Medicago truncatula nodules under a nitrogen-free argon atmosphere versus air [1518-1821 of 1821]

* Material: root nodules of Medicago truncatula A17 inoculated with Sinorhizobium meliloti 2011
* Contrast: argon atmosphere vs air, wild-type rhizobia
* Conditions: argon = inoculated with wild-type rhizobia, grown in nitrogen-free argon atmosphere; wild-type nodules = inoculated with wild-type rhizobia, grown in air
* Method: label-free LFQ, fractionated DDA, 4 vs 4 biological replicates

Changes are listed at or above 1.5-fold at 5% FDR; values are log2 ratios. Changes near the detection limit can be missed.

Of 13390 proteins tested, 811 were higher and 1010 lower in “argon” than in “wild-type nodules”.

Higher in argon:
Id,Protein,Matched species,Log2 fold change,Consistent replicates
25502255,Putative xaa-Pro dipeptidase,Medicago truncatula,+0.6,4/4
11434619,Epoxide hydrolase,Medicago truncatula,+0.6,4/4
25485511,Ubiquitin receptor RAD23,Medicago truncatula,+0.6,4/4
11410912,Calmodulin-binding receptor-like cytoplasmic kinase,Medicago truncatula,+0.6,4/4
11426996,Enhanced disease susceptibility protein,Medicago truncatula,+0.6,4/4
25501556,Pinoresinol-lariciresinol reductase-like protein,Medicago truncatula,+0.6,4/4
25485415,Reticulon-like protein,Medicago truncatula,+0.6,4/4
G7JS28,Lysine-ketoglutarate reductase/saccharopine dehydrogenase,Medicago truncatula,+0.6,4/4
A0A072V0J3,Chalcone-flavonone isomerase family protein,Medicago truncatula,+0.6,4/4
25483031,Putative mitochondrial import receptor subunit Tom22,Medicago truncatula,+0.6,4/4
A0A072VAJ3,Subtilisin-like serine protease,Medicago truncatula,+0.6,4/4
25495965,Glycosyltransferase,Medicago truncatula,+0.6,4/4
11437926,Probable 6-phosphogluconolactonase,Medicago truncatula,+0.6,4/4
11426310,"CAP, cysteine-rich secretory protein, antigen 5",Medicago truncatula,+0.6,4/4
11434985,"3-isopropylmalate dehydratase, large subunit",Medicago truncatula,+0.6,4/4
11415278,Glycine cleavage system P protein,Medicago truncatula,+0.6,4/4
A0A072URS5,BAAT/acyl-CoA thioester hydrolase carboxy-terminal protein,Medicago truncatula,+0.6,4/4
11422735,Isoaspartyl peptidase/L-asparaginase,Medicago truncatula,+0.6,4/4
11410429,Putative tripeptidyl-peptidase II,Medicago truncatula,+0.6,4/4
25483851,GDSL-like lipase/acylhydrolase,Medicago truncatula,+0.6,4/4
25487305,Branched-chain-amino-acid aminotransferase-like protein,Medicago truncatula,+0.6,4/4
11430649,Phosphatidate phosphatase LPIN3-like protein,Medicago truncatula,+0.6,4/4
11416437,Folate gamma-glutamyl hydrolase,Medicago truncatula,+0.6,4/4
11433559,DUF810 family protein,Medicago truncatula,+0.6,4/4
11419488,ADP-ribosylation factor GTPase-activating protein AGD10,Medicago truncatula,+0.6,4/4
11430289,Eukaryotic aspartyl protease family protein,Medicago truncatula,+0.6,4/4
ID:35917872,hypothetical protein,Sinorhizobium meliloti,+0.6,4/4
11438922,Glutaredoxin C1,Medicago truncatula,+0.6,4/4
11434910,Branched-chain-amino-acid aminotransferase,Medicago truncatula,+0.6,4/4
CAD1,Cinnamyl alcohol dehydrogenase 1,Medicago truncatula,+0.6,4/4
25492213,Putative NADH:ubiquinone reductase (Non-electrogenic),Medicago truncatula,+0.6,4/4
25499497,Putative exodeoxyribonuclease I,Medicago truncatula,+0.6,4/4
11410369,Cyclic phosphodiesterase-like protein,Medicago truncatula,+0.6,4/4
25500923,Glycosyltransferase family 90 protein,Medicago truncatula,+0.6,4/4
25491280,S-formylglutathione hydrolase,Medicago truncatula,+0.6,4/4
25492506,RING-type E3 ubiquitin transferase,Medicago truncatula,+0.6,4/4
25487515,Arogenate dehydratase,Medicago truncatula,+0.6,4/4
MTR_3g098980,Omega-hydroxypalmitate O-feruloyl transferase,Medicago truncatula,+0.6,4/4
25488588,Disease resistance protein (CC-NBS-LRR class) family protein,Medicago truncatula,+0.6,4/4
11410522,Trehalose 6-phosphate phosphatase,Medicago truncatula,+0.6,4/4
CYP83G1,Cytochrome P450 family 71 protein,Medicago truncatula,+0.6,4/4
25482457,Eukaryotic aspartyl protease family protein,Medicago truncatula,+0.6,4/4
25488513,Glycosyltransferase,Medicago truncatula,+0.6,4/4
11412251,"Histidinol dehydrogenase, chloroplastic",Medicago truncatula,+0.6,4/4
MTR_4g100770,"Transmembrane protein, putative",Medicago truncatula,+0.6,4/4
11410782,2OG-Fe(II) oxygenase family oxidoreductase,Medicago truncatula,+0.6,4/4
25493893,Import receptor subunit TOM5-like protein,Medicago truncatula,+0.6,4/4
25487162,Ribokinase,Medicago truncatula,+0.6,4/4
A0A072UEX7,Neutral alpha-glucosidase,Medicago truncatula,+0.6,4/4
11439568,"Glucan endo-1,3-beta-glucosidase-like protein",Medicago truncatula,+0.6,4/4
25495093,2-hydroxyacyl-CoA lyase,Medicago truncatula,+0.6,4/4
MTR_2g102670,Drug resistance transporter-like ABC domain protein,Medicago truncatula,+0.6,4/4
25488009,4-coumarate:CoA ligase-like protein,Medicago truncatula,+0.6,4/4

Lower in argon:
Id,Protein name,Matched species,Log2 fold change,Consistent replicates
ID:35967828,putative transcriptional regulator,Sinorhizobium meliloti,-0.7,4/4
gpsA,putative glycerol-3-phosphate dehydrogenase,Sinorhizobium meliloti,-0.7,4/4
rpsD,putative 30S ribosomal subunit protein S4,Sinorhizobium meliloti,-0.7,4/4
ID:35966325,hypothetical protein,Sinorhizobium meliloti,-0.7,4/4
nosR,NosR regulatory protein,Sinorhizobium meliloti,-0.7,4/4
A0A072VJ17,"Glutathione S-transferase, amino-terminal domain protein",Medicago truncatula,-0.7,4/4
ID:35966293,hypothetical protein,Sinorhizobium meliloti,-0.7,4/4
25489533,E3 ubiquitin-protein ligase RGLG2-like protein,Medicago truncatula,-0.7,4/4
repB2,RepB2 replication protein,Sinorhizobium meliloti,-0.7,4/4
rplM,putative 50S ribosomal protein L13,Sinorhizobium meliloti,-0.7,4/4
ID:35969043,Hypothetical protein,Sinorhizobium meliloti,-0.7,4/4
MTR_6g464010,Nodule Cysteine-Rich (NCR) secreted peptide,Medicago truncatula,-0.7,3/3
11425207,Putative ribosomal protein S30Ae/sigma 54 modulation protein,Medicago truncatula,-0.7,4/4
ID:35967960,Hypothetical protein,Sinorhizobium meliloti,-0.7,4/4
rplY,Putative 50S ribosomal protein L25,Sinorhizobium meliloti,-0.7,4/4
G7ITG5,Pathogenesis-like protein,Medicago truncatula,-0.7,4/4
ID:35936973,putative oxidoreductase,Sinorhizobium meliloti,-0.7,4/4
ID:35935086,hypothetical protein,Sinorhizobium meliloti,-0.7,4/4
dppC2,Putative dipeptide transport system permease ABC transporter,Sinorhizobium meliloti,-0.7,4/4
corA1,putative magnesium and cobalt transport transmembrane protein,Sinorhizobium meliloti,-0.7,4/4
rbfA,"putative ribosome-binding factor A,rRNA processing protein",Sinorhizobium meliloti,-0.7,4/4
MTR_8g088740,Serine/Threonine kinase family protein,Medicago truncatula,-0.7,4/4
MTR_2g008070,Cytochrome B-c1 complex subunit 6,Medicago truncatula,-0.7,4/4
recQ,putative ATP-dependent DNA helicase,Sinorhizobium meliloti,-0.7,4/4
11436765,Protein DETOXIFICATION,Medicago truncatula,-0.7,4/4
ID:35937454,hypothetical protein,Sinorhizobium meliloti,-0.7,4/4
25493161,Lipoxygenase,Medicago truncatula,-0.7,4/4
trpF,putative N-5-phosphoribosylanthranilate isomerase,Sinorhizobium meliloti,-0.7,4/4
ID:35973071,putative transmembrane protein,Sinorhizobium meliloti,-0.7,4/4
rkpR,Polysaccharide export inner-membrane protein,Sinorhizobium meliloti,-0.7,4/4
thiE,Putative thiamine-phosphate pyrophosphorylase,Sinorhizobium meliloti,-0.7,4/4
11435692,C2H2 type zf-met: zinc-finger protein,Medicago truncatula,-0.7,4/4
ID:35973409,"Putative L-sorbosone dehydrogenase,NADP dependent protein",Sinorhizobium meliloti,-0.7,4/4
ID:35968802,putative transmembrane protein,Sinorhizobium meliloti,-0.7,2/2
glpR,Glycerol-3-phosphate regulon repressor,Sinorhizobium meliloti,-0.7,4/4
coaD,putative phosphopantetheine adenylyltransferase,Sinorhizobium meliloti,-0.7,4/4
thrS,putative threonyl-tRNA synthetase,Sinorhizobium meliloti,-0.7,4/4
rpsH,putative 30S ribosomal protein S8,Sinorhizobium meliloti,-0.7,4/4
ID:35969017,hypothetical protein,Sinorhizobium meliloti,-0.7,4/4
ID:35967760,hypothetical protein,Sinorhizobium meliloti,-0.7,4/4
ID:35967667,hypothetical protein,Sinorhizobium meliloti,-0.7,4/4
ID:35935501,3-oxoacyl-[acyl-carrier-protein] reductase,Sinorhizobium meliloti,-0.7,3/3
A0A072TSS7,Phototropic-responsive NPH3 family protein,Medicago truncatula,-0.7,4/4
ID:35968770,hypothetical protein,Sinorhizobium meliloti,-0.7,3/3
gph2,Putative phosphoglycolate phosphatase,Sinorhizobium meliloti,-0.7,4/4
ID:35966427,Putative quinone oxidoreductase,Sinorhizobium meliloti,-0.7,4/4
phrR,Transcription regulator,Sinorhizobium meliloti,-0.7,4/4
ID:35968468,Sensor histidine kinase,Sinorhizobium meliloti,-0.7,4/4
ID:35968366,hypothetical protein,Sinorhizobium meliloti,-0.7,4/4
nifH,NifH nitrogenase iron protein,Sinorhizobium meliloti,-0.7,4/4
murA,putative UDP-N-acetylglucosamine 1-carboxyvinyltransferase,Sinorhizobium meliloti,-0.7,4/4
A0A072US99,2-oxoglutarate-dependent dioxygenase,Medicago truncatula,-0.7,4/4
ftsZ2,Cell division protein ftsz,Sinorhizobium meliloti,-0.7,4/4
ID:35968900,Hypothetical protein signal peptide,Sinorhizobium meliloti,-0.7,4/4
lppA,Putative outer membrane protein precursor,Sinorhizobium meliloti,-0.7,4/4
ID:35938180,"Putative transcriptional regulator,GntR family protein",Sinorhizobium meliloti,-0.7,4/4
lnt,Apolipoprotein N-acyltransferase (acid-inducible gene) transmembrane,Sinorhizobium meliloti,-0.7,4/4
nifD,NifD nitrogenase molybdenum-iron protein alpha chain,Sinorhizobium meliloti,-0.7,4/4
fpr,putative ferredoxin--NADP reductase,Sinorhizobium meliloti,-0.7,4/4
ID:35935048,Malate dehydrogenase,Sinorhizobium meliloti,-0.7,4/4
aroE2,Putative shikimate 5-dehydrogenase,Sinorhizobium meliloti,-0.7,4/4
ID:35938002,hypothetical protein,Sinorhizobium meliloti,-0.7,4/4
nodN2,Putative nodulation protein,Sinorhizobium meliloti,-0.7,4/4
MTR_6g463200,Nodule Cysteine-Rich (NCR) secreted peptide,Medicago truncatula,-0.7,4/4
rkpJ,Capsule polysaccharide export protein,Sinorhizobium meliloti,-0.7,4/4
ID:35916567,"Transcriptional regulator,GntR family",Sinorhizobium meliloti,-0.7,4/4
MTR_4g119910,50S ribosome-binding GTPase,Medicago truncatula,-0.7,4/4
mutS,putative DNA mismatch repair protein,Sinorhizobium meliloti,-0.7,4/4
xseA,Putative exodeoxyribonuclease 7 large subunit,Sinorhizobium meliloti,-0.7,4/4
ID:35967924,Putative glycosyltransferase,Sinorhizobium meliloti,-0.7,4/4
A0A072UFL3,Sister chromatid cohesion PDS5-like protein,Medicago truncatula,-0.7,4/4
ftsH,putative metalloprotease transmembrane protein,Sinorhizobium meliloti,-0.7,4/4
sufB,UPF0051 family protein,Sinorhizobium meliloti,-0.7,4/4
ID:35968765,"Transcription regulator,BolA/YrbA family",Sinorhizobium meliloti,-0.7,4/4
prbB,"PrbB ABC transporter permease,mediates the uptake of proline betaine at both high and low osmolarities",Sinorhizobium meliloti,-0.7,4/4
ID:35968358,Putative sensor histidine kinase transmembrane protein,Sinorhizobium meliloti,-0.7,4/4
ID:35967681,Putative chemotaxis methyl-accepting receptor,Sinorhizobium meliloti,-0.7,4/4
G7KXD5,Peptide transporter,Medicago truncatula,-0.7,4/4
ID:35973110,hypothetical protein,Sinorhizobium meliloti,-0.7,4/4
ID:35935112,Hypothetical protein transmembrane,Sinorhizobium meliloti,-0.7,4/4
11424867,Chitinase,Medicago truncatula,-0.7,4/4
ID:35967891,Oxidoreductase,Sinorhizobium meliloti,-0.7,4/4
11409538,Putative NAD(P)H oxidase (H(2)O(2)-forming),Medicago truncatula,-0.7,4/4
nifK,NifK nitrogenase molybdenum-iron protein beta chain,Sinorhizobium meliloti,-0.7,4/4
ID:35968367,hypothetical protein,Sinorhizobium meliloti,-0.7,4/4
ID:35968616,hypothetical protein,Sinorhizobium meliloti,-0.7,4/4
ID:35965734,Putative [acyl-carrier-protein] reductase,Sinorhizobium meliloti,-0.7,4/4
11433048,Annexin,Medicago truncatula,-0.7,4/4
hsdM,Putative modification enzyme transmembrane protein,Sinorhizobium meliloti,-0.7,4/4
ID:35967668,putative transmembrane protein,Sinorhizobium meliloti,-0.7,4/4
lpxB,putative lipid-A-disaccharide synthase,Sinorhizobium meliloti,-0.7,4/4
ID:35965573,Hypothetical protein,Sinorhizobium meliloti,-0.7,4/4
ID:35966379,Hypothetical protein,Sinorhizobium meliloti,-0.7,4/4
murI,putative glutamate racemase,Sinorhizobium meliloti,-0.7,4/4
rkpA,Putative fatty acid synthase,Sinorhizobium meliloti,-0.7,4/4
ID:35967414,Putative acetyltransferase,Sinorhizobium meliloti,-0.7,4/4
dapF,putative diaminopimelate epimerase,Sinorhizobium meliloti,-0.7,4/4
ID:35965700,Hypothetical protein,Sinorhizobium meliloti,-0.7,4/4
tag,putative DNA-3-methyladenine glycosylase I,Sinorhizobium meliloti,-0.7,4/4
25495287,2-aminoethanethiol dioxygenase-like protein,Medicago truncatula,-0.7,4/4
mltB2,Membrane-bound lytic murein transglycosylase B,Sinorhizobium meliloti,-0.7,4/4
hisE,putative phosphoribosyl-ATP pyrophosphatase,Sinorhizobium meliloti,-0.7,4/4
rnc,putative ribonuclease III,Sinorhizobium meliloti,-0.7,4/4
25487379,Fiber protein Fb34,Medicago truncatula,-0.7,4/4
pdhA,Pyruvate dehydrogenase E1 component alpha subunit,Sinorhizobium meliloti,-0.7,4/4
ID:35967803,hypothetical protein,Sinorhizobium meliloti,-0.7,4/4
cspA5,Putative cold shock transcription regulator,Sinorhizobium meliloti,-0.7,4/4
ID:35965424,"ABC transporter,ATP-binding protein",Sinorhizobium meliloti,-0.7,4/4
ID:35968199,Putative ATP-binding ABC transporter,Sinorhizobium meliloti,-0.7,4/4
ID:35973075,Glutamine amidotransferase,Sinorhizobium meliloti,-0.7,4/4
11435261,Xyloglucan endotransglucosylase/hydrolase,Medicago truncatula,-0.7,4/4
lldD1,Putative L-lactate dehydrogenase (cytochrome) protein,Sinorhizobium meliloti,-0.7,4/4
rplW,putative 50S ribosomal protein L23,Sinorhizobium meliloti,-0.7,4/4
dxr,putative 1-deoxy-D-xylulose 5-phosphate reductoisomerase,Sinorhizobium meliloti,-0.7,4/4
rpoA,"DNA-directed RNA polymerase,alpha subunit",Sinorhizobium meliloti,-0.7,4/4
sufC,Putative ATP-dependent transporter,Sinorhizobium meliloti,-0.7,4/4
sdhD,putative succinate dehydrogenase membrane anchor subunit,Sinorhizobium meliloti,-0.7,4/4
ID:35966884,putative transmembrane protein,Sinorhizobium meliloti,-0.7,4/4
11421212,"Triacylglycerol lipase, putative",Medicago truncatula,-0.7,4/4
miaB,"putative tRNA-i(6)A37 modification enzyme,2-methylthioadenine synthetase",Sinorhizobium meliloti,-0.7,4/4
ID:35965773,"putative RNA methyltransferase,TrmH family",Sinorhizobium meliloti,-0.7,4/4
hslU,putative heat shock protein,Sinorhizobium meliloti,-0.7,4/4
dnaQ,"putative DNA polymerase III,epsilon chain",Sinorhizobium meliloti,-0.7,4/4
cobO,putative Cob(I)alamin adenosyltransferase,Sinorhizobium meliloti,-0.7,4/4
ID:35967005,Putative transcription regulator,Sinorhizobium meliloti,-0.7,4/4
alaS,Alanyl-tRNA ligase,Sinorhizobium meliloti,-0.7,4/4
rpsE,putative 30S ribosomal protein S5,Sinorhizobium meliloti,-0.7,4/4
ruvB,putative holliday junction DNA helicase,Sinorhizobium meliloti,-0.7,4/4
11418835,"3,4-dihydroxy-2-butanone 4-phosphate synthase",Medicago truncatula,-0.7,4/4
acpS,putative holo-acyl-carrier protein synthase,Sinorhizobium meliloti,-0.7,4/4
nuoB1,NADH-ubiqionone oxidoreductase subunit K transmembrane protein,Sinorhizobium meliloti,-0.7,4/4
A0A072UQE4,Non-specific serine/threonine protein kinase,Medicago truncatula,-0.7,4/4
25483710,Late embryogenesis abundant protein,Medicago truncatula,-0.7,4/4
25492086,Secretory carrier-associated membrane protein,Medicago truncatula,-0.7,4/4
25500838,"Serine/Threonine-kinase plant-like protein, putative",Medicago truncatula,-0.6,4/4
MTR_4g108170,ABC transporter A family protein,Medicago truncatula,-0.6,4/4
rplT,putative 50S ribosomal protein L20,Sinorhizobium meliloti,-0.6,4/4
ID:35965406,hypothetical protein,Sinorhizobium meliloti,-0.6,4/4
ID:35919207,hypothetical protein,Sinorhizobium meliloti,-0.6,4/4
G7IK84,Nudix hydrolase-like protein,Medicago truncatula,-0.6,3/3
ID:35968399,Hypothetical protein,Sinorhizobium meliloti,-0.6,4/4
ID:35918720,hypothetical protein,Sinorhizobium meliloti,-0.6,4/4
ID:35936356,Hypothetical protein,Sinorhizobium meliloti,-0.6,4/4
pal,Peptidoglycan-associated lipoprotein,Sinorhizobium meliloti,-0.6,4/4
ppiA,Putative peptidyl-prolyl cis-trans isomerase A signal peptide protein,Sinorhizobium meliloti,-0.6,4/4
ID:35967831,Putative sodium:alanine symporter family protein,Sinorhizobium meliloti,-0.6,4/4
ID:35921409,"hypothetical protein,HicB family",Sinorhizobium meliloti,-0.6,4/4
argJ,putative Arginine biosynthesis bifunctional protein ArgJ,Sinorhizobium meliloti,-0.6,4/4
rppH,Putative RNA pyrophosphohydrolase,Sinorhizobium meliloti,-0.6,4/4
rpsB,putative 30S ribosomal protein S2,Sinorhizobium meliloti,-0.6,4/4
ID:35966853,Hypothetical protein,Sinorhizobium meliloti,-0.6,4/4
nuoD1,putative NADH-quinone oxidoreductase subunit D 1,Sinorhizobium meliloti,-0.6,4/4
ID:35965518,hypothetical protein,Sinorhizobium meliloti,-0.6,4/4
MTR_1g104500,Putative 5-nucleotidase,Medicago truncatula,-0.6,4/4
deoB,putative phosphopentomutase,Sinorhizobium meliloti,-0.6,4/4
ID:35936399,Putative glycosyltransferase,Sinorhizobium meliloti,-0.6,4/4
xerD,putative integrase/recombinase DNA recombination protein,Sinorhizobium meliloti,-0.6,4/4
rsmB1,Putative ribosomal RNA small subunit methyltransferase B,Sinorhizobium meliloti,-0.6,4/4
uxuB,putative mannitol dehydrogenase,Sinorhizobium meliloti,-0.6,4/4
ID:35966081,Hypothetical protein,Sinorhizobium meliloti,-0.6,4/4
ID:35973244,hypothetical protein,Sinorhizobium meliloti,-0.6,4/4
11427761,Leghemoglobin Lb120-1,Medicago truncatula,-0.6,4/4
ID:35965525,"Putative sugar kinase,ROK family protein",Sinorhizobium meliloti,-0.6,4/4
G7KA22,Putative SLC26A/SulP transporter,Medicago truncatula,-0.6,4/4
lpsD,Lipopolysaccharide core biosynthesis glycosyl transferase,Sinorhizobium meliloti,-0.6,4/4
G7K6R8,Ubiquinol oxidase,Medicago truncatula,-0.6,4/4
dapE,putative succinyl-diaminopimelate desuccinylase,Sinorhizobium meliloti,-0.6,4/4
11433024,Putative molybdate transporter 1/2,Medicago truncatula,-0.6,4/4
ID:35967163,Hypothetical protein,Sinorhizobium meliloti,-0.6,4/4
pstS,Phosphate binding periplasmic protein,Sinorhizobium meliloti,-0.6,4/4
ID:35965283,Putative zinc-type alcohol dehydrogenase,Sinorhizobium meliloti,-0.6,4/4
ID:35967104,Putative transporter transmembrane protein,Sinorhizobium meliloti,-0.6,4/4
recN,putative DNA repair protein,Sinorhizobium meliloti,-0.6,4/4
11434610,Phloem protein 2-B11,Medicago truncatula,-0.6,4/4
cobF,putative Precorrin-6A synthase (deacetylating),Sinorhizobium meliloti,-0.6,4/4
25485028,Polyadenylate-binding protein,Medicago truncatula,-0.6,4/4
pepA,putative aminopeptidase A/I protein,Sinorhizobium meliloti,-0.6,4/4
11406133,Glycosyltransferase,Medicago truncatula,-0.6,4/4
MTR_8g039130,Nodule Cysteine-Rich (NCR) secreted peptide,Medicago truncatula,-0.6,4/4
ID:35966201,Putative glutamine synthetase,Sinorhizobium meliloti,-0.6,4/4
lrp2,"putative leucine-responsive transcriptional regulator,AsnC family",Sinorhizobium meliloti,-0.6,3/3
ID:35966291,hypothetical protein,Sinorhizobium meliloti,-0.6,4/4
ID:35966471,hypothetical protein,Sinorhizobium meliloti,-0.6,4/4
exsA,"MsbA-like saccharide exporting ABC transporter protein,consisting of ATP-binding and permease domains",Sinorhizobium meliloti,-0.6,4/4
11412615,Alpha-amylase,Medicago truncatula,-0.6,4/4
ID:35965704,Putative tetrapyrrole methylase,Sinorhizobium meliloti,-0.6,4/4
ID:35965505,Putative transcriptional regulator,Sinorhizobium meliloti,-0.6,4/4
ID:35967814,Putative TRAP-type permease,Sinorhizobium meliloti,-0.6,4/4
ID:35966385,putative transmembrane protein,Sinorhizobium meliloti,-0.6,4/4
fbcC,Putative cytochrome C1 protein,Sinorhizobium meliloti,-0.6,4/4
htpG,"putative chaperonine,heat shock hsp90 proteins family",Sinorhizobium meliloti,-0.6,4/4
pyrD,putative dihydroorotate dehydrogenase (dihydroorotate oxidase),Sinorhizobium meliloti,-0.6,4/4
G7KQF6,Molybdenum cofactor sulfurase,Medicago truncatula,-0.6,4/4
MTR_2g096010,p-loop nucleoside triphosphate hydrolase superfamily protein,Medicago truncatula,-0.6,4/4
hisA,putative phosphoribosylformimino-5-aminoimidazole carboxamide ribotide isomerase,Sinorhizobium meliloti,-0.6,4/4
fbcB,putative cytochrome B transmembrane protein,Sinorhizobium meliloti,-0.6,4/4
ID:35968390,putative transmembrane protein,Sinorhizobium meliloti,-0.6,4/4
nuoC1,NADH dehydrogenase I chain C,Sinorhizobium meliloti,-0.6,4/4
G7JTH4,Caffeic acid O-methyltransferase,Medicago truncatula,-0.6,4/4
G7KDD0,LRR receptor-like kinase,Medicago truncatula,-0.6,4/4
lrp3,"Leucine-responsive regulatory protein,AsnC family",Sinorhizobium meliloti,-0.6,4/4
ID:35965604,D-isomer specific 2-hydroxyacid dehydrogenase family protein,Sinorhizobium meliloti,-0.6,4/4
11437159,Cytochrome P450 family protein,Medicago truncatula,-0.6,4/4
murD,putative UDP-N-acetylmuramoylalanine--D-glutamate ligase,Sinorhizobium meliloti,-0.6,4/4
ID:35967258,Deoxyguanosinetriphosphate triphosphohydrolase,Sinorhizobium meliloti,-0.6,4/4
11426128,Uncharacterized protein,Medicago truncatula,-0.6,4/4
scpB,Putative segregation and condensation protein B,Sinorhizobium meliloti,-0.6,4/4
25500720,Putative Rhodanese-like domain-containing protein,Medicago truncatula,-0.6,4/4
ocd,Putative ornithine cyclodeaminase,Sinorhizobium meliloti,-0.6,4/4
ID:35968356,Transcription regulator MarR family,Sinorhizobium meliloti,-0.6,3/3
ID:35968013,Hypothetical protein,Sinorhizobium meliloti,-0.6,3/3
ID:35965919,Hypothetical protein,Sinorhizobium meliloti,-0.6,4/4
adk,putative adenylate kinase,Sinorhizobium meliloti,-0.6,4/4
murF,"ProbableUDP-N-acetylmuramoylalanyl-D-glutamyl-2, 6-diaminopimelate--D-alanyl-D-alanyl ligase",Sinorhizobium meliloti,-0.6,4/4
valS,putative valyl-tRNA synthetase (valine--tRNA ligase),Sinorhizobium meliloti,-0.6,4/4
MTR_8g088745,Serine/Threonine kinase domain protein,Medicago truncatula,-0.6,4/4
11408657,Potassium transporter,Medicago truncatula,-0.6,4/4
ID:35967569,hypothetical protein,Sinorhizobium meliloti,-0.6,4/4
gntK,Gluconokinase,Sinorhizobium meliloti,-0.6,4/4
nodM,NodM Glucosamine--fructose-6-phosphate aminotransferase,Sinorhizobium meliloti,-0.6,4/4
atpD,putative ATP synthase beta chain,Sinorhizobium meliloti,-0.6,4/4
11446411,Putative thimet oligopeptidase,Medicago truncatula,-0.6,4/4
ID:35967763,Transcription regulator AsnC family,Sinorhizobium meliloti,-0.6,4/4
G7J1A2,Putative transcription factor interactor and regulator FHA-SMAD family,Medicago truncatula,-0.6,4/4
G7J2M9,CBS/octicosapeptide/phox/Bemp1 (PB1) domain protein,Medicago truncatula,-0.6,4/4
nifA,NifA transcriptional activator,Sinorhizobium meliloti,-0.6,4/4
ID:35967509,Putative fatty-acid-CoA ligase,Sinorhizobium meliloti,-0.6,4/4
nuoM,putative NADH dehydrogenase I chain M transmembrane protein,Sinorhizobium meliloti,-0.6,4/4
recR,putative recombination protein,Sinorhizobium meliloti,-0.6,4/4
ID:35968176,putative transcriptional regulator,Sinorhizobium meliloti,-0.6,4/4
phoT,Phosphate uptake ABC transporter permease,Sinorhizobium meliloti,-0.6,4/4
lpdA1,putative dihydrolipoamide dehydrogenase (E3 component of pyruvate dehydrogenase complex) protein,Sinorhizobium meliloti,-0.6,4/4
25502802,Peptide/nitrate transporter plant,Medicago truncatula,-0.6,4/4
LB8,Leghemoglobin 8,Medicago truncatula,-0.6,4/4
nifB,NifB FeMo cofactor biosynthesis protein,Sinorhizobium meliloti,-0.6,4/4
MTR_4g094595,"Starch synthase, chloroplastic/amyloplastic",Medicago truncatula,-0.6,4/4
thrA,putative homoserine dehydrogenase,Sinorhizobium meliloti,-0.6,4/4
bdhA,D-beta-hydroxybutyrate dehydrogenase,Sinorhizobium meliloti,-0.6,4/4
rho,putative transcription termination factor Rho protein,Sinorhizobium meliloti,-0.6,4/4
gltA,Citrate synthase,Sinorhizobium meliloti,-0.6,4/4
aniA,Carbon flux regulator (Polyhydroxyalkanoate and exopolysaccharide biosynthesis transcriptional regulator),Sinorhizobium meliloti,-0.6,4/4
add,Putative adenosine deaminase,Sinorhizobium meliloti,-0.6,4/4
11446924,Inositol polyphosphate multikinase,Medicago truncatula,-0.6,4/4
11425336,LRR receptor-like kinase family protein,Medicago truncatula,-0.6,4/4
helO,ATP-dependent helicase,Sinorhizobium meliloti,-0.6,4/4
nuoL,putative NADH dehydrogenase I chain L transmembrane protein,Sinorhizobium meliloti,-0.6,4/4
11405934,DEAD-box ATP-dependent RNA helicase,Medicago truncatula,-0.6,4/4
ID:35969263,hypothetical protein,Sinorhizobium meliloti,-0.6,4/4
ID:35969044,hypothetical protein,Sinorhizobium meliloti,-0.6,4/4
thiO,Putative thiamine biosynthesis oxidoreductase,Sinorhizobium meliloti,-0.6,4/4
11415778,Cytochrome P450 family protein,Medicago truncatula,-0.6,4/4